**Protein composition of pig left ventricular myocardium from wild-type and dystrophin-mutant animals (rows 1–435 of 1306)**

Left ventricular wall was sampled from domestic pigs that were either wild-type, lacking dystrophin exon 52 (a Duchenne muscular dystrophy model with no dystrophin), or lacking exons 51 and 52. Removing exon 51 as well restores the reading frame, so the double deletion yields an internally shortened dystrophin, mimicking exon-skipping therapy and Becker muscular dystrophy. The tissue was cryo-pulverized and lysed whole, and animals of all three genotypes are pooled here.

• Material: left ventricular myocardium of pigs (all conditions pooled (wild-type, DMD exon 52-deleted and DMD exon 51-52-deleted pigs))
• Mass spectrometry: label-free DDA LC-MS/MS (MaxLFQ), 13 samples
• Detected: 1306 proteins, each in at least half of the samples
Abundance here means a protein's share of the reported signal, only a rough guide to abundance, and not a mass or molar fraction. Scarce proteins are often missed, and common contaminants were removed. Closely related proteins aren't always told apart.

gene	protein	share (%)	found_in
MYH7	Myosin-7	20	13/13
TTN	titin	6.7	13/13
ALB	Albumin	3.4	13/13
ACTC1	actin, alpha cardiac muscle 1	2.7	13/13
TPM1	tropomyosin alpha-1 chain isoform X2	2.5	13/13
ACTN2	alpha-actinin-2	2.2	13/13
MYL2	myosin regulatory light chain 2, ventricular/cardiac muscle isoform isoform X1	2.2	13/13
MB	Myoglobin	2.1	13/13
ATP5F1B	ATP synthase subunit beta, mitochondrial	2	13/13
MYBPC3	myosin-binding protein C, cardiac-type isoform X1	1.6	13/13
CKM	Creatine kinase M-type	1.6	13/13
MYL3	myosin light chain 3	1.6	13/13
ATP5F1A	ATP synthase F(1) complex subunit alpha, mitochondrial	1.5	13/13
DES	Desmin	1.4	13/13
LOC100737768	hemoglobin subunit alpha-like	1.4	13/13
HBB	Hemoglobin subunit beta	1.4	13/13
MDH2	malate dehydrogenase, mitochondrial	1.2	13/13
TNNI3	troponin I, cardiac muscle isoform X2	1.1	13/13
GAPDH	Glyceraldehyde-3-phosphate dehydrogenase	0.98	13/13
TNNT2	troponin T, cardiac muscle isoform 1	0.95	13/13
SLC25A4	ADP/ATP translocase 1	0.95	13/13
IDH2	isocitrate dehydrogenase	0.89	13/13
LDHB	L-lactate dehydrogenase B chain	0.85	13/13
ACO2	Aconitate hydratase, mitochondrial	0.83	13/13
ALDOA	fructose-bisphosphate aldolase A isoform X4	0.78	13/13
TF	serotransferrin precursor	0.72	13/13
ATP2A2	Sarcoplasmic/endoplasmic reticulum calcium ATPase 2	0.6	13/13
TNNC1	Troponin C, slow skeletal and cardiac muscles	0.56	13/13
PKM	pyruvate kinase PKM isoform X7	0.53	13/13
FLNC	filamin-C isoform X6	0.49	13/13
MYOM2	myomesin-2	0.48	13/13
CKMT2	creatine kinase S-type, mitochondrial isoform X1	0.44	13/13
LDB3	LIM domain-binding protein 3	0.44	13/13
HSPB1	Heat shock protein beta-1	0.42	13/13
MYOM1	myomesin-1 isoform X1	0.42	13/13
MDH1	Malate dehydrogenase, cytoplasmic	0.42	13/13
UQCRC1	cytochrome b-c1 complex subunit 1, mitochondrial isoform X4	0.4	13/13
GOT2	Aspartate aminotransferase, mitochondrial	0.4	13/13
ENO3	Beta-enolase	0.38	13/13
GOT1	Aspartate aminotransferase, cytoplasmic	0.35	13/13
TPI1	Triosephosphate isomerase	0.31	13/13
CS	Citrate synthase, mitochondrial	0.31	13/13
SDHA	Succinate dehydrogenase [ubiquinone] flavoprotein subunit, mitochondrial	0.3	13/13
HADHA	Trifunctional enzyme subunit alpha, mitochondrial	0.29	13/13
FHL2	four and a half LIM domains protein 2	0.29	13/13
CRYAB	Alpha-crystallin B chain	0.29	13/13
MYH8	myosin-8 isoform X1	0.28	13/13
ACTA1	Actin, alpha skeletal muscle	0.28	13/13
COX5A	cytochrome c oxidase subunit 5A, mitochondrial	0.27	13/13
FABP3	Fatty acid-binding protein, heart	0.26	13/13
SPTAN1	spectrin alpha chain, non-erythrocytic 1	0.26	13/13
MYOZ2	myozenin-2	0.25	13/13
HADH	Hydroxyacyl-coenzyme A dehydrogenase, mitochondrial	0.24	13/13
NDUFS1	NADH-ubiquinone oxidoreductase 75 kDa subunit, mitochondrial	0.24	13/13
UQCRC2	cytochrome b-c1 complex subunit 2, mitochondrial	0.23	13/13
TPM2	tropomyosin beta chain isoform X3	0.23	13/13
CSRP3	cysteine and glycine-rich protein 3	0.22	13/13
PDLIM5	PDZ and LIM domain protein 5 isoform X7	0.21	13/13
HSPA8	heat shock cognate 71 kDa protein	0.21	13/13
NEBL	nebulette isoform X2	0.21	13/13
ENO1	alpha-enolase isoform X1	0.21	13/13
COX4I1	cytochrome c oxidase subunit 4 isoform 1, mitochondrial	0.21	13/13
ATP5PD	ATP synthase subunit d, mitochondrial	0.2	13/13
UQCRB	ubiquinol-cytochrome c reductase binding protein	0.2	13/13
SLC25A3	phosphate carrier protein, mitochondrial	0.2	13/13
ATP5F1C	ATP synthase subunit gamma, mitochondrial isoform X2	0.2	13/13
HSPB6	heat shock protein beta-6	0.2	13/13
YWHAE	14-3-3 protein epsilon isoform X1	0.2	13/13
PYGB	glycogen phosphorylase, brain form	0.19	13/13
HSPD1	60 kDa heat shock protein, mitochondrial	0.19	13/13
SRL	sarcalumenin isoform X3	0.19	13/13
HADHB	trifunctional enzyme subunit beta, mitochondrial	0.19	13/13
OGDH	2-oxoglutarate dehydrogenase, mitochondrial isoform X1	0.19	13/13
PGK1	Phosphoglycerate kinase 1	0.19	13/13
PDHB	pyruvate dehydrogenase E1 component subunit beta, mitochondrial	0.19	13/13
DLD	Dihydrolipoyl dehydrogenase, mitochondrial	0.18	13/13
NNT	NAD(P) transhydrogenase, mitochondrial isoform X1	0.18	13/13
COX6B	cytochrome c oxidase subunit 6B1 isoform X1	0.17	13/13
VCL	vinculin isoform X3	0.17	13/13
TPM3	tropomyosin alpha-3 chain	0.17	13/13
PEBP1	phosphatidylethanolamine-binding protein 1 isoform X1	0.17	13/13
VDAC2	Non-selective voltage-gated ion channel VDAC2	0.17	13/13
EEF1A2	elongation factor 1-alpha 2	0.17	13/13
CYCS	Cytochrome c	0.16	13/13
ETFA	electron transfer flavoprotein subunit alpha, mitochondrial	0.16	13/13
SPTBN1	spectrin beta chain, non-erythrocytic 1 isoform X1	0.16	13/13
GPI	Glucose-6-phosphate isomerase	0.16	13/13
LOC396781	IgG heavy chain precursor	0.16	13/13
ACTB	Actin, cytoplasmic 1	0.16	13/13
TUBB4B	tubulin beta-4B chain	0.15	13/13
ATP5PB	ATP synthase F(0) complex subunit B1, mitochondrial	0.15	13/13
ACAA2	3-ketoacyl-CoA thiolase, mitochondrial	0.15	13/13
MT-CO2	Cytochrome c oxidase subunit 2	0.15	13/13
VIM	Vimentin	0.15	13/13
HSPG2	basement membrane-specific heparan sulfate proteoglycan core protein isoform X5	0.15	13/13
LOC100152327	immunoglobulin lambda-like polypeptide 5 precursor	0.14	13/13
PDHA1	pyruvate dehydrogenase E1 component subunit alpha, somatic form, mitochondrial	0.14	13/13
ACADL	Long-chain specific acyl-CoA dehydrogenase, mitochondrial	0.14	13/13
IDH3A	Isocitrate dehydrogenase [NAD] subunit alpha, mitochondrial	0.14	13/13
GATD3	ES1 protein homolog, mitochondrial	0.14	13/13
PLEC	plectin isoform X19	0.14	13/13
NDUFV1	NADH dehydrogenase [ubiquinone] flavoprotein 1, mitochondrial	0.14	13/13
ACADVL	very long-chain specific acyl-CoA dehydrogenase, mitochondrial isoform X1	0.13	13/13
FH	Fumarate hydratase, mitochondrial	0.13	13/13
PFKM	ATP-dependent 6-phosphofructokinase, muscle type	0.13	13/13
AHNAK	neuroblast differentiation-associated protein AHNAK	0.13	13/13
VDAC1	Non-selective voltage-gated ion channel VDAC1	0.13	13/13
ECHS1	enoyl-CoA hydratase, mitochondrial	0.13	13/13
LMNA	prelamin-A/C isoform X1	0.12	13/13
ETFB	Electron transfer flavoprotein subunit beta	0.12	13/13
OBSCN	obscurin isoform X31	0.12	13/13
TUFM	elongation factor Tu, mitochondrial	0.12	13/13
CRIP2	cysteine-rich protein 2 isoform X2	0.12	13/13
SORBS2	sorbin and SH3 domain-containing protein 2 isoform X3	0.12	13/13
OXCT1	Succinyl-CoA:3-ketoacid coenzyme A transferase 1, mitochondrial	0.12	13/13
ATP5PO	ATP synthase peripheral stalk subunit OSCP, mitochondrial	0.12	13/13
HSP90AA1	Heat shock protein HSP 90-alpha	0.12	13/13
COL6A3	collagen alpha-3(VI) chain	0.12	13/13
PGAM1	phosphoglycerate mutase 1	0.11	13/13
TGM2	protein-glutamine gamma-glutamyltransferase 2	0.11	13/13
LOC100522678	cytochrome b-c1 complex subunit Rieske, mitochondrial	0.11	13/13
SOD2	superoxide dismutase	0.11	13/13
CYC1	cytochrome c1, heme protein, mitochondrial	0.11	13/13
DLAT	dihydrolipoyllysine-residue acetyltransferase component of pyruvate dehydrogenase complex, mitochondrial precursor	0.11	13/13
MYOM3	myomesin-3 isoform X1	0.1	13/13
ATP5F1D	ATP synthase subunit delta, mitochondrial	0.1	13/13
TUBA1B	Tubulin alpha-1B chain	0.1	13/13
DECR1	2,4-dienoyl-CoA reductase [(3E)-enoyl-CoA-producing], mitochondrial	0.1	13/13
PRDX3	thioredoxin-dependent peroxide reductase, mitochondrial	0.099	13/13
COQ9	ubiquinone biosynthesis protein COQ9, mitochondrial	0.099	13/13
DHRS4	Dehydrogenase/reductase SDR family member 4	0.097	13/13
ACTN4	alpha-actinin-4 isoform X3	0.096	13/13
H2BC11	histone H2B type 1-J	0.095	13/13
COX6C	cytochrome c oxidase subunit 6C	0.092	13/13
ATP5MG	ATP synthase subunit g, mitochondrial	0.091	13/13
SUCLA2	succinate--CoA ligase	0.09	13/13
DSP	desmoplakin isoform X1	0.089	13/13
AIFM1	apoptosis-inducing factor 1, mitochondrial	0.087	13/13
UBA52/UBC	Ubiquitin-ribosomal protein eL40 fusion protein	0.087	13/13
ACAT1	acetyl-CoA acetyltransferase, mitochondrial isoform X1	0.086	13/13
NDUFA4	cytochrome c oxidase subunit NDUFA4	0.085	13/13
IMMT	MICOS complex subunit MIC60 isoform X3	0.085	13/13
NDUFS3	NADH dehydrogenase [ubiquinone] iron-sulfur protein 3, mitochondrial	0.085	13/13
CASQ2	calsequestrin-2	0.085	13/13
COX5B	Cytochrome c oxidase subunit 5B, mitochondrial	0.085	13/13
HK1	hexokinase-1	0.083	13/13
PARK7	Parkinson disease protein 7	0.081	13/13
COX7A1	Cytochrome c oxidase subunit 7A1, mitochondrial	0.081	13/13
DLST	Dihydrolipoyllysine-residue succinyltransferase component of 2-oxoglutarate dehydrogenase complex, mitochondrial	0.081	13/13
APOA1	Apolipoprotein A-I	0.081	13/13
HSPA9	stress-70 protein, mitochondrial	0.08	13/13
ANXA6	annexin A6	0.08	13/13
H2AC20	histone H2A type 2-C	0.079	13/13
NDUFA9	NADH dehydrogenase [ubiquinone] 1 alpha subcomplex subunit 9, mitochondrial	0.078	13/13
FKBP1A	peptidyl-prolyl cis-trans isomerase FKBP1A	0.077	13/13
HSD17B10	3-hydroxyacyl-CoA dehydrogenase type-2 isoform X1	0.077	13/13
NDUFA10	NADH dehydrogenase [ubiquinone] 1 alpha subcomplex subunit 10, mitochondrial	0.077	13/13
HPX	Hemopexin	0.075	13/13
ANXA5	annexin A5	0.075	13/13
PDLIM1	PDZ and LIM domain protein 1	0.074	13/13
ATP5PF	ATP synthase-coupling factor 6, mitochondrial	0.074	13/13
PGAM2	phosphoglycerate mutase 2 isoform X1	0.073	13/13
EEF2	elongation factor 2 isoform X1	0.073	13/13
MYL5	myosin light chain 5 isoform X2	0.071	13/13
SDHB	Succinate dehydrogenase [ubiquinone] iron-sulfur subunit, mitochondrial	0.07	13/13
ETFDH	electron transfer flavoprotein-ubiquinone oxidoreductase, mitochondrial isoform X1	0.069	13/13
FHL1	four and a half LIM domains protein 1	0.069	13/13
ACSL1	long-chain-fatty-acid--CoA ligase 1 isoform X1	0.069	13/13
NDUFS6	NADH dehydrogenase [ubiquinone] iron-sulfur protein 6, mitochondrial	0.068	13/13
IDH3B	isocitrate dehydrogenase	0.067	13/13
CAMK2D	Calcium/calmodulin-dependent protein kinase type II subunit delta	0.067	13/13
LAMB2	laminin subunit beta-2	0.067	13/13
NDUFS2	NADH dehydrogenase [ubiquinone] iron-sulfur protein 2, mitochondrial isoform X2	0.067	13/13
SOD1	Superoxide dismutase [Cu-Zn]	0.067	13/13
ACADM	Medium-chain specific acyl-CoA dehydrogenase, mitochondrial	0.065	13/13
HSPB7	heat shock protein beta-7	0.064	13/13
SMYD1	histone-lysine N-methyltransferase SMYD1 isoform X1	0.064	13/13
NDUFA8	NADH dehydrogenase [ubiquinone] 1 alpha subcomplex subunit 8	0.063	13/13
SLC25A12	calcium-binding mitochondrial carrier protein Aralar1 isoform X4	0.063	13/13
HSP90B1	Endoplasmin	0.063	13/13
A2M	alpha-2-macroglobulin isoform X2	0.062	13/13
AKR1B1	Aldo-keto reductase family 1 member B1	0.062	13/13
ACADSB	short/branched chain specific acyl-CoA dehydrogenase, mitochondrial	0.062	13/13
AHSG	alpha-2-HS-glycoprotein	0.061	13/13
LOC100524873	cytochrome b-c1 complex subunit 6, mitochondrial isoform X1	0.06	13/13
SUCLG1	Succinate--CoA ligase [ADP/GDP-forming] subunit alpha, mitochondrial	0.06	13/13
PYGM	glycogen phosphorylase, muscle form	0.06	13/13
ANXA2	Annexin A2	0.059	13/13
LOC100125542	immunoglobulin heavy variable 3-23	0.059	13/13
LOC100525821	Histone H4	0.058	13/13
LOC110255331	acyl-coenzyme A thioesterase 1-like	0.057	13/13
HSPA5	78 kDa glucose-regulated protein isoform X2	0.056	13/13
ATP1A1	Sodium/potassium-transporting ATPase subunit alpha-1	0.056	13/13
NDUFB10	NADH dehydrogenase [ubiquinone] 1 beta subcomplex subunit 10	0.056	13/13
DPYSL3	dihydropyrimidinase-related protein 3	0.055	13/13
AK1	Adenylate kinase isoenzyme 1	0.054	13/13
CPT1B	carnitine O-palmitoyltransferase 1, muscle isoform isoform X1	0.054	13/13
YWHAZ	14-3-3 protein zeta/delta isoform X1	0.054	13/13
LGALS1	galectin-1	0.054	13/13
HSPE1	10 kDa heat shock protein, mitochondrial	0.054	13/13
NIPSNAP2	protein NipSnap homolog 2	0.052	13/13
PRDX2	peroxiredoxin-2	0.052	13/13
LAMC1	laminin subunit gamma-1 precursor	0.051	13/13
YWHAG	14-3-3 protein gamma	0.051	13/13
C3	Complement C3	0.051	13/13
XP_020934123.1	trypsinogen isoform X1	0.051	13/13
HSPA1B	Heat shock 70 kDa protein 1B	0.05	13/13
BDH1	D-beta-hydroxybutyrate dehydrogenase, mitochondrial	0.05	13/13
PGM1	phosphoglucomutase-1 isoform X2	0.049	13/13
ATP5ME	ATP synthase F(0) complex subunit e, mitochondrial	0.049	13/13
CAST	calpastatin isoform X17	0.049	13/13
MYOT	myotilin isoform X1	0.048	13/13
GPD1L	glycerol-3-phosphate dehydrogenase 1-like protein	0.048	13/13
SUCLG2	succinate--CoA ligase	0.048	13/13
XIRP1	xin actin-binding repeat-containing protein 1	0.048	13/13
CAVIN1	polymerase I and transcript release factor	0.047	13/13
ACTN1	alpha-actinin-1	0.045	13/13
WDR1	WD repeat-containing protein 1	0.045	13/13
ABLIM1	actin-binding LIM protein 1 isoform X1	0.044	13/13
PRDX6	Peroxiredoxin-6	0.044	13/13
VDAC3	Non-selective voltage-gated ion channel VDAC3	0.043	13/13
SLC25A11	mitochondrial 2-oxoglutarate/malate carrier protein isoform X1	0.043	13/13
FBN1	Fibrillin-1	0.043	11/13
FABP4	Fatty acid-binding protein, adipocyte	0.042	13/13
RYR2	ryanodine receptor 2	0.042	13/13
COX6A2	cytochrome c oxidase subunit 6A2, mitochondrial	0.042	13/13
FABP5	fatty acid-binding protein 5	0.041	13/13
LOC100623720	collagen alpha-1(VI) chain	0.041	13/13
NDUFV2	NADH dehydrogenase [ubiquinone] flavoprotein 2, mitochondrial	0.04	13/13
ATP5MF	ATP synthase F(0) complex subunit f, mitochondrial	0.04	13/13
ALDH6A1	methylmalonate-semialdehyde dehydrogenase [acylating], mitochondrial isoform X1	0.04	13/13
LAMA2	laminin subunit alpha-2	0.039	13/13
IVD	isovaleryl-CoA dehydrogenase, mitochondrial	0.038	13/13
NDUFB9	NADH dehydrogenase [ubiquinone] 1 beta subcomplex subunit 9	0.038	13/13
HSDL2	hydroxysteroid dehydrogenase-like protein 2	0.038	13/13
MYH9	myosin-9	0.038	13/13
TMOD1	tropomodulin-1	0.038	13/13
NID2	nidogen-2 isoform X1	0.038	13/13
LOC396685	serpin A3-8	0.037	13/13
HNRNPA2B1	heterogeneous nuclear ribonucleoproteins A2/B1 isoform X3	0.037	13/13
LOC106504545	serpin A3-8	0.037	13/13
NDUFS5	NADH dehydrogenase [ubiquinone] iron-sulfur protein 5	0.037	13/13
COL6A2	collagen alpha-2(VI) chain	0.037	13/13
FGG	fibrinogen gamma chain precursor	0.037	13/13
CALM2	calmodulin	0.036	13/13
ACSS1	acetyl-coenzyme A synthetase 2-like, mitochondrial isoform X2	0.036	13/13
SYNM	synemin	0.036	13/13
NDUFAB1	acyl carrier protein, mitochondrial isoform X1	0.036	13/13
NDUFA5	NADH dehydrogenase [ubiquinone] 1 alpha subcomplex subunit 5 isoform X1	0.035	13/13
CRAT	carnitine O-acetyltransferase isoform X1	0.035	13/13
PDHX	pyruvate dehydrogenase protein X component, mitochondrial	0.035	13/13
NDUFA7	NADH dehydrogenase [ubiquinone] 1 alpha subcomplex subunit 7	0.034	13/13
ECI1	enoyl-CoA delta isomerase 1, mitochondrial	0.034	13/13
LOC100736765	myosin-6 isoform X2	0.034	13/13
IDH3G	isocitrate dehydrogenase	0.034	13/13
COL1A1	collagen alpha-1(I) chain isoform X3	0.033	13/13
S100A1	protein S100-A1 isoform X2	0.033	13/13
ECH1	delta(3,5)-Delta(2,4)-dienoyl-CoA isomerase, mitochondrial isoform X2	0.032	13/13
NDUFA13	NADH dehydrogenase [ubiquinone] 1 alpha subcomplex subunit 13	0.032	13/13
PKP2	plakophilin-2	0.032	13/13
NID1	nidogen-1 isoform X2	0.032	13/13
DMD	dystrophin isoform X3	0.032	10/13
SERPINH1	serpin H1 precursor	0.032	13/13
PDIA3	protein disulfide-isomerase A3 precursor	0.032	13/13
CTNNB1	catenin beta-1 isoform X1	0.031	13/13
CAVIN2	serum deprivation-response protein	0.031	13/13
PRKAR2A	cAMP-dependent protein kinase type II-alpha regulatory subunit	0.031	13/13
ORM1	alpha-1-acid glycoprotein isoform X2	0.031	13/13
HNRNPK	heterogeneous nuclear ribonucleoprotein K isoform X1	0.031	13/13
PFN1	profilin-1	0.031	13/13
LAP3	Cytosol aminopeptidase	0.031	13/13
CFL2	Cofilin-2	0.031	13/13
ACADS	short-chain specific acyl-CoA dehydrogenase, mitochondrial isoform X1	0.031	13/13
NDUFA6	NADH dehydrogenase [ubiquinone] 1 alpha subcomplex subunit 6	0.03	13/13
SYNPO2L	synaptopodin 2-like protein isoform X1	0.03	13/13
PCP4	Purkinje cell protein 4 isoform X2	0.03	13/13
NDUFC2	NADH dehydrogenase [ubiquinone] 1 subunit C2	0.03	13/13
TLN2	talin-2 isoform X2	0.03	13/13
PPIA	Peptidyl-prolyl cis-trans isomerase A	0.03	13/13
NCEH1	neutral cholesterol ester hydrolase 1	0.03	13/13
MAP4	microtubule-associated protein 4 isoform X6	0.029	13/13
HIBADH	3-hydroxyisobutyrate dehydrogenase, mitochondrial	0.029	13/13
PPP2R1A	Serine/threonine-protein phosphatase 2A 65 kDa regulatory subunit A alpha isoform	0.029	13/13
FN1	fibronectin	0.029	13/13
SORBS1	sorbin and SH3 domain-containing protein 1 isoform X21	0.029	13/13
NDUFA12	NADH dehydrogenase [ubiquinone] 1 alpha subcomplex subunit 12	0.029	13/13
PHB1	prohibitin	0.029	13/13
CISD1	CDGSH iron-sulfur domain-containing protein 1	0.028	13/13
NDUFS4	NADH dehydrogenase [ubiquinone] iron-sulfur protein 4, mitochondrial isoform X1	0.028	13/13
CLTC	clathrin heavy chain 1 isoform X3	0.028	13/13
NME2	Nucleoside diphosphate kinase B	0.027	13/13
MSN	Moesin	0.027	13/13
DPYSL2	dihydropyrimidinase-related protein 2 isoform X2	0.027	13/13
CHCHD3	MICOS complex subunit MIC19	0.027	13/13
VCP	Transitional endoplasmic reticulum ATPase	0.027	13/13
TUBB	Tubulin beta chain	0.026	13/13
PCCA	Propionyl-CoA carboxylase alpha chain, mitochondrial	0.026	13/13
FGB	fibrinogen beta chain precursor	0.026	13/13
NDUFB8	NADH dehydrogenase [ubiquinone] 1 beta subcomplex subunit 8, mitochondrial	0.026	13/13
ACOT13	acyl-coenzyme A thioesterase 13	0.026	13/13
NDUFB4	NADH dehydrogenase [ubiquinone] 1 beta subcomplex subunit 4	0.026	13/13
TLN1	talin-1 isoform X5	0.026	13/13
DHRS11	dehydrogenase/reductase SDR family member 11	0.026	13/13
LUM	lumican precursor	0.026	13/13
CDH13	cadherin-13 precursor	0.025	13/13
NDUFS8	NADH dehydrogenase [ubiquinone] iron-sulfur protein 8, mitochondrial isoform X2	0.025	13/13
DBI	Acyl-CoA-binding protein	0.025	13/13
YWHAB	14-3-3 protein beta/alpha	0.025	13/13
PCMT1	Protein-L-isoaspartate(D-aspartate) O-methyltransferase	0.025	13/13
ALDH3A2	fatty aldehyde dehydrogenase isoform X2	0.025	13/13
YWHAH	14-3-3 protein eta	0.024	13/13
SLMAP	sarcolemmal membrane-associated protein isoform X1	0.024	13/13
CFL1	Cofilin-1	0.024	13/13
CAT	Catalase	0.024	13/13
PHB2	prohibitin-2	0.024	13/13
CAPZB	F-actin-capping protein subunit beta	0.024	13/13
EHD2	EH domain-containing protein 2	0.023	13/13
AK2	adenylate kinase 2, mitochondrial isoform X2	0.023	13/13
ALDOC	fructose-bisphosphate aldolase C isoform X1	0.023	13/13
CALR	Calreticulin	0.023	13/13
FLNA	filamin-A isoform X10	0.023	13/13
CTNNA3	catenin alpha-3 isoform X3	0.023	13/13
MYH2	Myosin-2	0.022	12/13
NDUFV3	NADH dehydrogenase [ubiquinone] flavoprotein 3, mitochondrial isoform X1	0.022	13/13
ACOT9	acyl-coenzyme A thioesterase 9, mitochondrial isoform X3	0.022	13/13
HRG	histidine-rich glycoprotein precursor	0.022	13/13
LONP1	lon protease homolog, mitochondrial	0.022	13/13
CP	ceruloplasmin precursor	0.022	13/13
EEF1A1	elongation factor 1-alpha 1 isoform X1	0.021	13/13
TTR	Transthyretin	0.021	13/13
COX1	cytochrome c oxidase subunit I (mitochondrion)	0.021	12/13
FGA	fibrinogen alpha chain isoform X2	0.021	13/13
NDUFA11	NADH dehydrogenase [ubiquinone] 1 alpha subcomplex subunit 11	0.021	13/13
MLIP	muscular LMNA-interacting protein isoform X3	0.021	13/13
GLO1	lactoylglutathione lyase	0.021	13/13
MIF	Macrophage migration inhibitory factor	0.02	13/13
NDRG2	protein NDRG2 isoform X2	0.02	13/13
BCAT2	branched-chain-amino-acid aminotransferase, mitochondrial isoform X3	0.02	13/13
MT-ATP8	ATP synthase F(0) complex subunit 8	0.02	11/13
NDUFB7	NADH dehydrogenase [ubiquinone] 1 beta subcomplex subunit 7	0.02	13/13
HIBCH	3-hydroxyisobutyryl-CoA hydrolase, mitochondrial isoform X1	0.02	13/13
LAMB1	laminin subunit beta-1	0.02	13/13
LMO7	LIM domain only protein 7 isoform X1	0.019	13/13
HRC	sarcoplasmic reticulum histidine-rich calcium-binding protein	0.019	13/13
HMGB1	High mobility group protein B1	0.019	13/13
CDH2	cadherin-2	0.019	13/13
LAMA4	laminin subunit alpha-4	0.019	13/13
GLUD1	Glutamate dehydrogenase 1, mitochondrial	0.019	13/13
CTSD	cathepsin D precursor	0.018	13/13
LDHA	L-lactate dehydrogenase A chain	0.018	13/13
PGM5	phosphoglucomutase-like protein 5	0.018	13/13
NDUFS7	NADH dehydrogenase [ubiquinone] iron-sulfur protein 7, mitochondrial isoform X4	0.018	13/13
HSPB2	heat shock protein beta-2	0.018	13/13
DYNC1H1	cytoplasmic dynein 1 heavy chain 1	0.018	13/13
LRPPRC	leucine-rich PPR motif-containing protein, mitochondrial	0.018	13/13
PCBP1	poly(rC)-binding protein 1	0.018	13/13
MRPS36	28S ribosomal protein S36, mitochondrial	0.018	13/13
PCCB	Propionyl-CoA carboxylase beta chain, mitochondrial	0.018	13/13
MPC2	mitochondrial pyruvate carrier 2	0.018	13/13
HP	Haptoglobin	0.017	7/13
GYG1	glycogenin-1 isoform X2	0.017	13/13
TMSB4	Thymosin beta-4	0.017	13/13
A1BG	alpha-1B-glycoprotein	0.017	13/13
COQ8A	atypical kinase COQ8A, mitochondrial	0.017	13/13
LOC100739163	glutathione S-transferase P-like isoform X3	0.017	13/13
CLIC4	chloride intracellular channel protein 4	0.016	13/13
EZR	ezrin	0.016	13/13
MTX2	Metaxin-2	0.016	13/13
PRDX1	peroxiredoxin-1	0.016	13/13
PLIN4	perilipin-4 isoform X3	0.016	13/13
PRKAR1A	cAMP-dependent protein kinase type I-alpha regulatory subunit	0.016	13/13
MACROD1	ADP-ribose glycohydrolase MACROD1	0.016	13/13
SERPINB2	plasminogen activator inhibitor 2	0.016	13/13
ACO1	cytoplasmic aconitate hydratase	0.016	13/13
GC	vitamin D-binding protein	0.016	13/13
ADHFE1	hydroxyacid-oxoacid transhydrogenase, mitochondrial	0.016	13/13
COMT	catechol O-methyltransferase isoform X1	0.016	13/13
GDI1	rab GDP dissociation inhibitor alpha isoform X2	0.016	13/13
ANK3	ankyrin-3	0.015	13/13
MYL6	Myosin light polypeptide 6	0.015	13/13
SMPX	Small muscular protein	0.015	13/13
P4HB	protein disulfide-isomerase	0.015	13/13
TAGLN	transgelin	0.015	13/13
NDUFA2	NADH dehydrogenase [ubiquinone] 1 alpha subcomplex subunit 2	0.015	13/13
ATP5MK	up-regulated during skeletal muscle growth protein 5	0.015	13/13
RNH1	Ribonuclease inhibitor	0.015	13/13
CANX	calnexin isoform X1	0.015	13/13
STIP1	stress-induced-phosphoprotein 1	0.015	13/13
OGN	mimecan isoform X1	0.015	13/13
SPTB	spectrin beta chain, erythrocytic	0.015	13/13
UQCRQ	cytochrome b-c1 complex subunit 8	0.015	13/13
RAN	GTP-binding nuclear protein Ran	0.015	13/13
ESD	S-formylglutathione hydrolase	0.015	13/13
ARHGDIA	rho GDP-dissociation inhibitor 1 isoform X2	0.015	13/13
TCP1	T-complex protein 1 subunit alpha	0.015	13/13
AKR1A1	Aldo-keto reductase family 1 member A1	0.015	13/13
MTCH2	mitochondrial carrier homolog 2	0.015	13/13
C1QBP	complement component 1 Q subcomponent-binding protein, mitochondrial	0.014	13/13
HINT2	histidine triad nucleotide-binding protein 2, mitochondrial isoform X2	0.014	13/13
ALDH4A1	delta-1-pyrroline-5-carboxylate dehydrogenase, mitochondrial	0.014	13/13
SAMM50	sorting and assembly machinery component 50 homolog isoform X1	0.014	13/13
H2BC12	histone H2B type 1-K	0.014	8/13
DCN	Decorin	0.014	13/13
CCT8	T-complex protein 1 subunit theta	0.014	13/13
NDUFB11	NADH dehydrogenase [ubiquinone] 1 beta subcomplex subunit 11, mitochondrial isoform X2	0.014	13/13
HSP90AB1	heat shock protein HSP 90-beta isoform X1	0.014	13/13
CYB5R1	cytochrome b5 reductase 1	0.014	13/13
KYAT3	kynurenine--oxoglutarate transaminase 3 isoform X4	0.014	13/13
TCAP	telethonin	0.014	13/13
NIT2	omega-amidase NIT2	0.014	13/13
SDHC	Succinate dehydrogenase cytochrome b560 subunit, mitochondrial	0.014	13/13
FERMT2	fermitin family homolog 2 isoform X4	0.014	13/13
ATP1B1	Sodium/potassium-transporting ATPase subunit beta-1	0.014	13/13
CTNNA1	catenin alpha-1	0.013	13/13
Jup	Junction plakoglobin	0.013	13/13
HNRNPM	heterogeneous nuclear ribonucleoprotein M isoform X1	0.013	13/13
BCAM	basal cell adhesion molecule isoform X1	0.013	13/13
ADPRHL1	protein ADP-ribosylarginine hydrolase-like protein 1 isoform X1	0.013	13/13
APOBEC2	C->U-editing enzyme APOBEC-2	0.013	13/13
HNRNPA1	heterogeneous nuclear ribonucleoprotein A1 isoform X2	0.013	13/13
ADIPOQ	adiponectin precursor	0.013	13/13
CAPZA2	F-actin-capping protein subunit alpha-2	0.013	13/13
EPB41L3	band 4.1-like protein 3 isoform X1	0.013	13/13
PPP1CB	Serine/threonine-protein phosphatase PP1-beta catalytic subunit	0.013	13/13
COQ6	ubiquinone biosynthesis monooxygenase COQ6, mitochondrial	0.013	13/13
MFAP5	microfibrillar-associated protein 5 isoform X3	0.013	13/13
GYS1	glycogen [starch] synthase, muscle	0.013	13/13
UBA1	ubiquitin-like modifier-activating enzyme 1	0.013	13/13
RPSA	Small ribosomal subunit protein uS2	0.013	13/13
LPP	lipoma-preferred partner	0.013	13/13
UQCR10	cytochrome b-c1 complex subunit 9	0.013	12/13
ISOC2	isochorismatase domain-containing protein 2 isoform X1	0.013	13/13
EIF5A	eukaryotic translation initiation factor 5A-1 isoform X2	0.013	13/13
ACY1	Aminoacylase-1	0.013	13/13
VAPA	vesicle-associated membrane protein-associated protein A isoform X2	0.013	13/13

Cardiac sarcomere proteins dominate the top, including β-myosin heavy chain (MYH7), cardiac actin, ventricular myosin light chains, cardiac myosin-binding protein C and cardiac troponins I and T. Mitochondrial energy enzymes such as ATP synthase subunits, malate dehydrogenase and aconitase rank highly, consistent with oxidative heart muscle. Albumin, hemoglobin and transferrin come from blood retained in the tissue, and because wild-type and dystrophic hearts are pooled, the list does not describe a healthy heart alone.